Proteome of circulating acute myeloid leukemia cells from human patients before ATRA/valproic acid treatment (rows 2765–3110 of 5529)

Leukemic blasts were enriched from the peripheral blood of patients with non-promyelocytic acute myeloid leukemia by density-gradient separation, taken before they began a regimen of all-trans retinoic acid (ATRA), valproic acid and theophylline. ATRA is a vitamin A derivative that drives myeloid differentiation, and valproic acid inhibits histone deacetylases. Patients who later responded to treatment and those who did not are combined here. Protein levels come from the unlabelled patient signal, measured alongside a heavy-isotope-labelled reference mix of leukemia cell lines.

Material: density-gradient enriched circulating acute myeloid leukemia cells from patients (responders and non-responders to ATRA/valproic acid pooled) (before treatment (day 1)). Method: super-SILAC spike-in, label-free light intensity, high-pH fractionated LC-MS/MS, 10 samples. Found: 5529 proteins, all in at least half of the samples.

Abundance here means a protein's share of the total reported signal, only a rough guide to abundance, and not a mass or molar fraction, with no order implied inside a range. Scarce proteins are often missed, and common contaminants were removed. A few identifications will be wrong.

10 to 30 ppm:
Gene name	Protein
AATF	Protein AATF
ABI1	Abl interactor 1
ACADSB	Short/branched chain specific acyl-CoA dehydrogenase, mitochondrial
ACAP1	Arf-GAP with coiled-coil, ANK repeat and PH domain-containing protein 1
ACAP2	Arf-GAP with coiled-coil, ANK repeat and PH domain-containing protein 2
ACOT8	Acyl-coenzyme A thioesterase 8
ACP1	Low molecular weight phosphotyrosine protein phosphatase
ACP3	Prostatic acid phosphatase
ADPRS	ADP-ribosylhydrolase ARH3
AGGF1	Angiogenic factor with G patch and FHA domains 1
AGO1	Protein argonaute-1
AGO2	Protein argonaute-2
AKAP13	A-kinase anchor protein 13
AKR1C3	Aldo-keto reductase family 1 member C3
AMPD2	AMP deaminase 2
ANO6	Anoctamin-6
APLP2	Amyloid beta precursor like protein 2
APOBEC3G	DNA dC->dU-editing enzyme APOBEC-3G
ARFGAP2	ADP-ribosylation factor GTPase-activating protein 2
ARHGEF18	Rho guanine nucleotide exchange factor 18
ARID3A	AT-rich interactive domain-containing protein 3A
ARL6IP4	ADP-ribosylation factor-like protein 6-interacting protein 4
ARSB	Arylsulfatase B
ATAD2	ATPase family AAA domain-containing protein 2
ATG3	Ubiquitin-like-conjugating enzyme ATG3
ATP6V1F	V-type proton ATPase subunit F
ATP8A1	Phospholipid-transporting ATPase IA
AUP1	Lipid droplet-regulating VLDL assembly factor AUP1
BCL11A	BCL11 transcription factor A
BCL2	Apoptosis regulator Bcl-2
BMI1	Polycomb complex protein BMI-1
BST2	Bone marrow stromal antigen 2
BTAF1	TATA-binding protein-associated factor 172
C2CD5	C2 domain-containing protein 5
CCDC6	Coiled-coil domain-containing protein 6
CD163	Scavenger receptor cysteine-rich type 1 protein M130
CD300A	CMRF35-like molecule 8
CD55	Complement decay-accelerating factor
CD93	Complement component C1q receptor
CD99	CD99 antigen
CDK1	Cyclin-dependent kinase 1
CDK13	Cyclin-dependent kinase 13
CEACAM6	Cell adhesion molecule CEACAM6
CEBPE	CCAAT/enhancer-binding protein epsilon
CELF1	CUGBP Elav-like family member 1
CENPC	Centromere protein C
CERS2	Ceramide synthase 2
CERT1	Ceramide transfer protein
CHCHD4	Mitochondrial intermembrane space import and assembly protein 40
CHD1L	Chromodomain-helicase-DNA-binding protein 1-like
CHD2	Chromodomain-helicase-DNA-binding protein 2
CHLSN	Protein cholesin
CHMP4A	Charged multivesicular body protein 4a
CHMP5	Charged multivesicular body protein 5
CIB1	Calcium and integrin-binding protein 1
CLASP2	CLIP-associating protein 2
CLPTM1L	Lipid scramblase CLPTM1L
CLYBL	Citramalyl-CoA lyase, mitochondrial
CMC1	COX assembly mitochondrial protein homolog
CMTR1	Cap-specific mRNA (nucleoside-2'-O-)-methyltransferase 1
CNOT7	CCR4-NOT transcription complex subunit 7
COA7	Cytochrome c oxidase assembly factor 7
COL2A1	Collagen alpha-1(II) chain
COL6A1	Collagen alpha-1(VI) chain
COMMD1	COMM domain-containing protein 1
COMMD2	COMM domain-containing protein 2
COMMD4	COMM domain-containing protein 4
COX7C	Cytochrome c oxidase subunit 7C, mitochondrial
CREBBP	CREB-binding protein
CROCC	Rootletin
CSNK1A1/CSNK1A1L	Casein kinase I isoform alpha
CTBS	Di-N-acetylchitobiase
CUL2	Cullin-2
CUL4B	Cullin-4B
CWF19L1	CWF19-like protein 1
CYP51A1	Lanosterol 14-alpha demethylase
DBR1	Lariat debranching enzyme
DDI2	Protein DDI1 homolog 2
DDX52	Probable ATP-dependent RNA helicase DDX52
DEGS1	Sphingolipid delta(4)-desaturase DES1
DGKA	Diacylglycerol kinase alpha
DHRS4	Dehydrogenase/reductase SDR family member 4
DHTKD1	2-oxoadipate dehydrogenase complex component E1
DHX37	Probable ATP-dependent RNA helicase DHX37
DMAP1	DNA methyltransferase 1-associated protein 1
DNMT3A	DNA (cytosine-5)-methyltransferase 3A
DNTTIP1	Deoxynucleotidyltransferase terminal-interacting protein 1
DTX3L	E3 ubiquitin-protein ligase DTX3L
EEFSEC	Selenocysteine-specific elongation factor
EHMT1	Histone-lysine N-methyltransferase EHMT1
ELMO2	Engulfment and cell motility protein 2
ELP1	Elongator complex protein 1
EP300	Histone acetyltransferase p300
EPB41L2	Band 4.1-like protein 2
ERLEC1	Endoplasmic reticulum lectin 1
EXOC1	Exocyst complex component 1
EXOSC8	Exosome complex component RRP43
F13A1	Coagulation factor XIII A chain
FAM107B	Protein FAM107B
FANCI	Fanconi anemia group I protein
FCGR2A	Low affinity immunoglobulin gamma Fc region receptor II-a
FGD3	FYVE, RhoGEF and PH domain-containing protein 3
FIBP	Acidic fibroblast growth factor intracellular-binding protein
FLAD1	FAD synthase
FLT3	Receptor-type tyrosine-protein kinase FLT3
FMR1	Fragile X messenger ribonucleoprotein 1
FN3KRP	Ketosamine-3-kinase
FOCAD	Focadhesin
FOXRED1	FAD-dependent oxidoreductase domain-containing protein 1
GADD45GIP1	Large ribosomal subunit protein mL64
GALNT7	N-acetylgalactosaminyltransferase 7
GCLC	Glutamate--cysteine ligase catalytic subunit
GCSH	Glycine cleavage system H protein, mitochondrial
GLRX	Glutaredoxin-1
GNL2	Nucleolar GTP-binding protein 2
GPD1L	Glycerol-3-phosphate dehydrogenase 1-like protein
GPKOW	G-patch domain and KOW motifs-containing protein
GPSM3	G-protein-signaling modulator 3
GPX7	Glutathione peroxidase 7
GRK6	G protein-coupled receptor kinase 6
GSDMD	Gasdermin-D
GSTZ1	Maleylacetoacetate isomerase
GTF2H4	General transcription factor IIH subunit 4
GTF3C3	General transcription factor 3C polypeptide 3
HAGH	Hydroxyacylglutathione hydrolase, mitochondrial
HBM	Hemoglobin subunit mu
HDAC3	Histone deacetylase 3
HDHD2	Haloacid dehalogenase-like hydrolase domain-containing protein 2
HLA-DPB1	HLA class II histocompatibility antigen, DP beta 1 chain
HMGN4	High mobility group nucleosome-binding domain-containing protein 4
IDE	Insulin-degrading enzyme
IGBP1	Immunoglobulin-binding protein 1
IGF2BP3	Insulin-like growth factor 2 mRNA-binding protein 3
IGHG3	Immunoglobulin heavy constant gamma 3
IGLL5/IGLC1	Immunoglobulin lambda-1 light chain
IMP4	U3 small nucleolar ribonucleoprotein protein IMP4
ING1	Inhibitor of growth protein 1
INTS14	Integrator complex subunit 14
INTS7	Integrator complex subunit 7
IPO11	Importin-11
ISOC1	Isochorismatase domain-containing protein 1
JAGN1	Protein jagunal homolog 1
KDM2A	Lysine-specific demethylase 2A
KPNA1	Importin subunit alpha-5
KYAT3	Kynurenine--oxoglutarate transaminase 3
LCP2	Lymphocyte cytosolic protein 2
LIG1	DNA ligase 1
LMTK2	Serine/threonine-protein kinase LMTK2
LPGAT1	Acyl-CoA:lysophosphatidylglycerol acyltransferase 1
LPXN	Leupaxin
LRRC25	Leucine-rich repeat-containing protein 25
LSM1	U6 snRNA-associated Sm-like protein LSm1
MAK16	Protein MAK16 homolog
MAN2A1	Alpha-mannosidase 2
MAN2C1	Alpha-mannosidase 2C1
MAP3K7	Mitogen-activated protein kinase kinase kinase 7
MAST3	Microtubule-associated serine/threonine-protein kinase 3
MCEMP1	Mast cell-expressed membrane protein 1
MCTP2	Multiple C2 and transmembrane domain-containing protein 2
MED15	Mediator of RNA polymerase II transcription subunit 15
MEN1	Menin
METTL13	eEF1A lysine and N-terminal methyltransferase
MIA2	Melanoma inhibitory activity protein 2
MPC1	Mitochondrial pyruvate carrier 1
MPC2	Mitochondrial pyruvate carrier 2
MRC2	C-type mannose receptor 2
MRI1	Methylthioribose-1-phosphate isomerase
MRPL10	Large ribosomal subunit protein uL10m
MRPL17	Large ribosomal subunit protein bL17m
MRPL2	Large ribosomal subunit protein uL2m
MRPL24	Large ribosomal subunit protein uL24m
MRPL3	Large ribosomal subunit protein uL3m
MRPL40	Large ribosomal subunit protein mL40
MRPL41	Large ribosomal subunit protein mL41
MRPL43	Large ribosomal subunit protein mL43
MRPL50	Large ribosomal subunit protein mL50
MRPL9	Large ribosomal subunit protein bL9m
MRPS18B	Small ribosomal subunit protein mS40
MRRF	Ribosome-recycling factor, mitochondrial
MSRA	Mitochondrial peptide methionine sulfoxide reductase
MT-ATP8	ATP synthase F(0) complex subunit 8
MTCH1	Mitochondrial carrier homolog 1
MX1	Interferon-induced GTP-binding protein Mx1
MYO5A	Unconventional myosin-Va
NACC1	Nucleus accumbens-associated protein 1
NAGLU	Alpha-N-acetylglucosaminidase
NCBP2	Nuclear cap-binding protein subunit 2
NDUFA1	NADH dehydrogenase [ubiquinone] 1 alpha subcomplex subunit 1
NDUFAF4	NADH dehydrogenase [ubiquinone] 1 alpha subcomplex assembly factor 4
NDUFB3	NADH dehydrogenase [ubiquinone] 1 beta subcomplex subunit 3
NECAP2	Adaptin ear-binding coat-associated protein 2
NFIC	Nuclear factor 1 C-type
NGDN	Neuroguidin
NKRF	NF-kappa-B-repressing factor
NME1	Nucleoside diphosphate kinase A
NMNAT1	Nicotinamide/nicotinic acid mononucleotide adenylyltransferase 1
NOL12	Nucleolar protein 12
NOL7	U3 small nucleolar RNA-associated protein NOL7
NRBP1	Nuclear receptor-binding protein
NTPCR	Cancer-related nucleoside-triphosphatase
NUP35	Nucleoporin NUP35
OAS3	2'-5'-oligoadenylate synthase 3
OGFR	Opioid growth factor receptor
OLR1	Oxidized low-density lipoprotein receptor 1
ORM1	Alpha-1-acid glycoprotein 1
ORMDL1	ORM1-like protein 1
PADI2	Protein-arginine deiminase type-2
PAK1IP1	p21-activated protein kinase-interacting protein 1
PARP14	Protein mono-ADP-ribosyltransferase PARP14
PAXX	Protein PAXX
PDK1	[Pyruvate dehydrogenase (acetyl-transferring)] kinase isozyme 1, mitochondrial
PDPK1/PDPK2P	3-phosphoinositide-dependent protein kinase 1
PDXDC1	Pyridoxal-dependent decarboxylase domain-containing protein 1
PFDN4	Prefoldin subunit 4
PFDN6	Prefoldin subunit 6
PIAS4	E3 SUMO-protein ligase PIAS4
PIGU	GPI-anchor transamidase component PIGU
PIK3CD	Phosphatidylinositol 4,5-bisphosphate 3-kinase catalytic subunit delta isoform
PLD1	Phospholipase D1
PLOD1	Procollagen-lysine,2-oxoglutarate 5-dioxygenase 1
PLP2	Proteolipid protein 2
PLSCR1	Phospholipid scramblase 1
PM20D2	Xaa-Arg dipeptidase
PMF1	Polyamine-modulated factor 1
PMVK	Phosphomevalonate kinase
PNPO	Pyridoxine-5'-phosphate oxidase
POGLUT3	Protein O-glucosyltransferase 3
POLR1F	DNA-directed RNA polymerase I subunit RPA43
PPAN	Suppressor of SWI4 1 homolog
PPHLN1	Periphilin-1
PPID	Peptidyl-prolyl cis-trans isomerase D
PPP1R18	Phostensin
PPP1R21	Protein phosphatase 1 regulatory subunit 21
PPP2R5D	Serine/threonine-protein phosphatase 2A 56 kDa regulatory subunit delta isoform
PPWD1	Peptidylprolyl isomerase domain and WD repeat-containing protein 1
PRKAA1	5'-AMP-activated protein kinase catalytic subunit alpha-1
PRKCA	Protein kinase C alpha type
PRPSAP1	Phosphoribosyl pyrophosphate synthase-associated protein 1
PSMB5	Proteasome subunit beta type-5
PSME4	Proteasome activator complex subunit 4
PSMG1	Proteasome assembly chaperone 1
PSTPIP1	Proline-serine-threonine phosphatase-interacting protein 1
PTPN12	Tyrosine-protein phosphatase non-receptor type 12
PTPRE	Receptor-type tyrosine-protein phosphatase epsilon
PTRHD1	Putative peptidyl-tRNA hydrolase PTRHD1
PTTG1IP	Pituitary tumor-transforming gene 1 protein-interacting protein
QTRT1	Queuine tRNA-ribosyltransferase catalytic subunit 1
RAB4A	Ras-related protein Rab-4A
RABL3	Rab-like protein 3
RAD23A	UV excision repair protein RAD23 homolog A
RALGAPA1	Ral GTPase-activating protein subunit alpha-1
RARS2	Probable arginine--tRNA ligase, mitochondrial
RBM34	RNA-binding protein 34
RBM7	RNA-binding protein 7
RDH13	Retinol dehydrogenase 13
RFLNB	Refilin-B
RGPD3	RanBP2-like and GRIP domain-containing protein 3
RIC1	Guanine nucleotide exchange factor subunit RIC1
RIC8A	Chaperone Ric-8A
RIOX1	Ribosomal oxygenase 1
RMDN3	Regulator of microtubule dynamics protein 3
RNASE6	Ribonuclease K6
RNF2	E3 ubiquitin-protein ligase RING2
ROCK1	Rho-associated protein kinase 1
RPGRIP1	X-linked retinitis pigmentosa GTPase regulator-interacting protein 1
RPP30	Ribonuclease P protein subunit p30
RPS4Y1	Small ribosomal subunit protein eS4, Y isoform 1
RPS6KA4	Ribosomal protein S6 kinase alpha-4
RPTOR	Regulatory-associated protein of mTOR
RSL24D1	Probable ribosome biogenesis protein RLP24
RSRC2	Arginine/serine-rich coiled-coil protein 2
RTN1	Reticulon-1
SBDS	Ribosome maturation protein SBDS
SCYL1	N-terminal kinase-like protein
SDHD	Succinate dehydrogenase [ubiquinone] cytochrome b small subunit, mitochondrial
SGPL1	Sphingosine-1-phosphate lyase 1
SH3GLB2	Endophilin-B2
SHOC2	Leucine-rich repeat protein SHOC-2
SIGLEC9	Sialic acid-binding Ig-like lectin 9
SKAP2	Src kinase-associated phosphoprotein 2
SKIC2	Superkiller complex protein 2
SLC25A40	Mitochondrial glutathione transporter SLC25A40
SLC35B2	Adenosine 3'-phospho 5'-phosphosulfate transporter 1
SLC4A7	Sodium bicarbonate cotransporter 3
SPAG9	C-Jun-amino-terminal kinase-interacting protein 4
SPARC	SPARC
SPART	Spartin
SPECC1	Cytospin-B
SPNS1	Protein spinster homolog 1
SPPL2A	Signal peptide peptidase-like 2A
SRP19	Signal recognition particle 19 kDa protein
STAT5B	Signal transducer and activator of transcription 5B
STRN4	Striatin-4
STX11	Syntaxin-11
STX3	Syntaxin-3
SUGP1	SURP and G-patch domain-containing protein 1
SYNGR1	Synaptogyrin-1
TASOR	Protein TASOR
TBC1D5	TBC1 domain family member 5
TBC1D9B	TBC1 domain family member 9B
TBCE	Tubulin-specific chaperone E
TF	Serotransferrin
THTPA	Thiamine-triphosphatase
TIMM10	Mitochondrial import inner membrane translocase subunit Tim10
TIPRL	TIP41-like protein
TMED1	Transmembrane emp24 domain-containing protein 1
TMEM192	Transmembrane protein 192
TMEM87A	Transmembrane protein 87A
TMT1B	Thiol S-methyltransferase TMT1B
TNFAIP8	Tumor necrosis factor alpha-induced protein 8
TNPO2	Transportin-2
TOE1	Target of EGR1 protein 1
TOMM5	Mitochondrial import receptor subunit TOM5 homolog
TPSAB1/TPSB2	Tryptase alpha/beta-1
TRAPPC3	Trafficking protein particle complex subunit 3
TRIM24	Transcription intermediary factor 1-alpha
TRIM33	E3 ubiquitin-protein ligase TRIM33
TRMT61A	tRNA (adenine(58)-N(1))-methyltransferase catalytic subunit TRMT61A
TUBGCP2	Gamma-tubulin complex component 2
TXNDC17	Thioredoxin domain-containing protein 17
UBA5	Ubiquitin-like modifier-activating enzyme 5
UFD1	Ubiquitin recognition factor in ER-associated degradation protein 1
UGDH	UDP-glucose 6-dehydrogenase
URB2	Unhealthy ribosome biogenesis protein 2 homolog
USP3	Ubiquitin carboxyl-terminal hydrolase 3
UTP3	Something about silencing protein 10
VAMP5	Vesicle-associated membrane protein 5
VAPB	Vesicle-associated membrane protein-associated protein B/C
VPS25	Vacuolar protein-sorting-associated protein 25
VPS26B	Vacuolar protein sorting-associated protein 26B
VPS36	Vacuolar protein-sorting-associated protein 36
VTI1B	Vesicle transport through interaction with t-SNAREs homolog 1B
WDFY4	WD repeat- and FYVE domain-containing protein 4
WDR7	WD repeat-containing protein 7
WDR77	Methylosome protein WDR77
WIPF1	WAS/WASL-interacting protein family member 1
XPC	DNA repair protein complementing XP-C cells
XRN1	5'-3' exoribonuclease 1
YIF1B	Protein YIF1B
YIPF3	Protein YIPF3
ZC3HC1	Zinc finger C3HC-type protein 1
ZEB1	Zinc finger E-box-binding homeobox 1
ZMYND8	MYND-type zinc finger-containing chromatin reader ZMYND8
ZNF384	Zinc finger protein 384
ZNF622	Cytoplasmic 60S subunit biogenesis factor ZNF622
ZNF787	Zinc finger protein 787